Title: Tetrahydrocortisol sulfate

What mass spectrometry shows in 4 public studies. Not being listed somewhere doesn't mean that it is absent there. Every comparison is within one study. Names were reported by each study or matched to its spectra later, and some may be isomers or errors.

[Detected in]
• blood serum (Homo sapiens with Plasmodium falciparum)  1 study
• blood serum (Homo sapiens)  1 study
• urine (Homo sapiens)  1 study
• blood plasma (Homo sapiens)  1 study
• feces (microbial community with Homo sapiens)  1 study

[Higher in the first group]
• Plasmodium falciparum malaria vs before infection — serum of children — 3.2x (n=99)